== Mus musculus Cdk14, Cyclin-dependent kinase 14 ==

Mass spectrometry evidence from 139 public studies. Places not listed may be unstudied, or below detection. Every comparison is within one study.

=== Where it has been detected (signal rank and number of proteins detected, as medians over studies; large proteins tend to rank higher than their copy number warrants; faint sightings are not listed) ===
cortex; #1400 of 6700 (1 study)
thalamus; #2100 of 8800 (1 study)
visceral adipose tissue; #2200 of 8700 (1 study)
subcutaneous adipose tissue; #2200 of 8700 (1 study)
prefrontal cortex; #2100 of 5600 (4 studies, 1700 to 2900)
midbrain; #2100 of 5100 (1 study)
cortical astrocytes; #2600 of 6500 (1 study)
hippocampus; #2300 of 4900 (30 studies, middle half 2000 to 2600)
immortalized bone marrow-derived macrophages; #2400 of 5100 (1 study)
cerebral cortex; #2700 of 6500 (10 studies, middle half 2300 to 2900)
brain; #2700 of 6000 (26 studies, middle half 2000 to 3100)
brown adipose tissue; #2800 of 6600 (2 studies, 2100 to 3500)
dorsal root ganglion; #3200 of 8800 (2 studies, 2200 to 4200)
quadriceps muscle; #2200 of 4000 (1 study)
NIH-3T3 cells; #2500 of 5300 (4 studies, 2000 to 3000)
corpus callosum; #2600 of 5100 (2 studies, 2400 to 2800)
olfactory bulb; #2600 of 5200 (2 studies, 2400 to 2800)
frontal cortex; #2700 of 5400 (2 studies, 2500 to 2900)
forebrain excitatory neurons; #2500 of 4700 (1 study)
striatum; #2900 of 6100 (6 studies, 2400 to 3700)
RAW264.7 cells; #2900 of 5500 (2 studies, 2800 to 3000)
spinal cord; #2900 of 5400 (2 studies, 2100 to 3800)
cortical neurons; #3700 of 8600 (1 study)
MutuDC cells; #3300 of 6400 (1 study)
Hoxb8-derived macrophages; #2700 of 4300 (1 study)
lung; #3600 of 7400 (8 studies, middle half 3200 to 4600)
bone marrow-derived macrophages; #3300 of 6300 (6 studies, 2200 to 4000)
N9 microglia; #3400 of 6300 (1 study)
BMA3.1A7 cells; #3300 of 5500 (1 study)
hypothalamus; #3700 of 6700 (4 studies, 3600 to 3900)
retina; #3700 of 6700 (2 studies, 3400 to 4000)
fibroblasts; #4100 of 7900 (1 study)
lung adenocarcinoma cells; #3400 of 5500 (1 study)
liver; #4200 of 7900 (2 studies, 2900 to 5400)
nucleus accumbens; #3400 of 5400 (1 study)
C2C12 cells; #4000 of 7200 (1 study)
hippocampal neurons; #4100 of 7300 (2 studies, 3300 to 4800)
primary neurons; #4500 of 9200 (1 study)
cerebellum; #4000 of 6800 (2 studies, 3700 to 4200)
J774A.1 cells; #3800 of 5900 (1 study)
tenocytes; #3900 of 6200 (1 study)
embryo head; #4300 of 7400 (1 study)
glomeruli; #5000 of 9700 (1 study)
IMG microglial cells; #4500 of 7700 (2 studies, 4300 to 4700)
CD8+ T cells; #4500 of 7700 (1 study)
embryonic fibroblasts; #4900 of 8300 (4 studies, 3100 to 5600)
muscle stem cells; #4700 of 6900 (1 study)
cultured microglia; #4800 of 7000 (1 study)
kidney; #5900 of 11000 (1 study)
podocytes; #5000 of 7400 (1 study)

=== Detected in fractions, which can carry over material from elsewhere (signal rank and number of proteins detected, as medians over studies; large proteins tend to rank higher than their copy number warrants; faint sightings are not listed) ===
hippocampus, cytosol; #1800 of 7800 (1 study)
cerebral cortex, cytosol; #2200 of 8200 (1 study)

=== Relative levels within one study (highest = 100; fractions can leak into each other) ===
brain 100, kidney 6, liver 2
brain 100, liver 31, kidney 25
brain 100, lung 62, spleen 37, gonadal adipose tissue 24, down to subcutaneous white adipose tissue 19
dorsal spinal cord 100, dorsal root ganglion 55, sciatic nerve 45
hippocampus 100, frontal cortex 88, tectum 86, striatum 74, down to cerebellum 36

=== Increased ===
cytoplasmic fraction of bone marrow cells from INR leukemic mice co-cultured with bone marrow endothelial cells | Compound 27 Elovl1 inhibitor (5 days) vs vehicle | 2.9-fold (n=3)
right ventricle of mice | Pkp2 conditional knockout vs control | 1.6-fold (n=5)

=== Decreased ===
bone marrow-derived macrophages differentiated in vitro with M-CSF from C57BL/6J mice | LPS (10 ng/ml, 24 h) vs untreated | 1.5-fold (n=4)
immortalized adult-derived mouse microglial (IMG) cells | Kdm5b knockout pool vs wild type, both with 50 mM ethanol for 24 h | 1.5-fold (n=3)

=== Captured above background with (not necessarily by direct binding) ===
streptavidin pull-downs from striatum of adult mice with APEX2 expressed in dopaminergic neurons | APEX2 labeling vs APEX2-negative control | quantified only in Str APEX2 (n=4)
streptavidin pull-downs of APEX2-biotinylated proteins from the striatum of adult mice with Anxa1-Cre-targeted dopamine axons | Anxa1-Cre APEX2 pull-down vs Cre-negative control, Lrrk2 G2019S vehicle | 12-fold (n=3)
streptavidin pull-downs of APEX2-biotinylated proteins from the substantia nigra pars compacta of adult mice with Anxa1-Cre-targeted dopamine neurons | Anxa1-Cre APEX2 pull-down vs Cre-negative control, Lrrk2 G2019S vehicle | 7.2-fold (n=3)

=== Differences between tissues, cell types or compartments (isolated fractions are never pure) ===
Mus musculus | cerebellum vs frontal cortex | 2.3-fold lower (n=8)
Mus musculus | dorsal spinal cord vs dorsal root ganglia | 1.8-fold higher (n=6)
Mus musculus | kidney vs brain | 17-fold lower (n=2)
Mus musculus | kidney vs brain | 4.1-fold lower (n=2)
Mus musculus | liver vs brain | 49-fold lower (n=2)
Mus musculus | liver vs brain | 3.2-fold lower (n=2)

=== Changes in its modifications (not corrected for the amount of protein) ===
S119 phosphorylation (O35495): cortex of 4-6 week-old mice | TrkC D240A;D242A knock-in vs wild type | 1.5-fold lower (n=4)
S119 phosphorylation (O35495): ULK1/ULK2 double knockout mouse embryonic fibroblasts | HBSS starvation (1 h) vs fed DMEM, in ULK1-re-expressing cells | 1.8-fold lower (n=5)
S123 phosphorylation (O35495): mouse Ba/F3 pro-B cells expressing JAK2 V617F | Ybx1 shRNA knockdown vs non-targeting shRNA | 3.3-fold lower (n=4)
S123 phosphorylation (O35495): ULK1/ULK2 double knockout mouse embryonic fibroblasts | HBSS starvation (1 h) vs fed DMEM, in ULK1-re-expressing cells | 2-fold lower (n=5)
S24 phosphorylation (O35495): mouse 3T3-L1 adipocytes differentiated in culture | chronic insulin vs untreated, both insulin-stimulated | 1.9-fold lower (n=4)
S24 phosphorylation (O35495): mouse Ba/F3 cells expressing FLT3-ITD with the insertion in the juxtamembrane domain | quizartinib (24 h) vs untreated | 3-fold higher (n=4)
S24 phosphorylation (O35495): mouse NIH3T3 cell clones stably expressing human Erk1 | day 3 vs day 1 after plating, Erk1 R84H | 3.6-fold lower (n=3)
S24 phosphorylation (O35495): mouse NIH3T3 cell clones stably expressing human Erk1 | BVD-523 vs no inhibitor, wild-type Erk1, day 3 | 6.1-fold lower (n=3)
S24 phosphorylation (O35495): mouse NIH3T3 cell clones stably expressing human Erk1 | BVD-523 vs no inhibitor, Erk1 R84S, day 3 | 4.6-fold lower (n=3)
S459 phosphorylation (O35495): cortex of 4-6 week-old mice | TrkC D240A;D242A knock-in vs wild type | 1.3-fold higher (n=4)
S467 phosphorylation (O35495): cortex of 4-6 week-old mice | TrkC D240A;D242A knock-in vs wild type | 1.5-fold higher (n=4)
S78 phosphorylation (O35495): ULK1/ULK2 double knockout mouse embryonic fibroblasts | HBSS starvation (1 h) vs fed DMEM, in ULK1-re-expressing cells | 3-fold lower (n=5)
S78 phosphorylation (O35495): mouse NIH3T3 cell clones stably expressing human Erk1 | BVD-523 vs no inhibitor, wild-type Erk1, day 3 | 4.1-fold lower (n=3)
S78 phosphorylation (O35495): mouse NIH3T3 cell clones stably expressing human Erk1 | BVD-523 vs no inhibitor, Erk1 R84S, day 3 | 3.6-fold lower (n=3)
S95 phosphorylation (O35495): mouse Ba/F3 pro-B cells expressing JAK2 | ruxolitinib and EPO vs EPO alone, wild-type JAK2 | quantified only in WT EPO (n=4)
S95 phosphorylation (O35495): ULK1/ULK2 double knockout mouse embryonic fibroblasts | HBSS starvation (1 h) vs fed DMEM, in ULK1-re-expressing cells | 1.8-fold lower (n=5)
S95 phosphorylation (O35495): quiescent primary lung fibroblasts from mice, grown to confluence in culture | 32 °C vs 37 °C, both in 350 mOsm/l medium | 1.4-fold higher (n=2)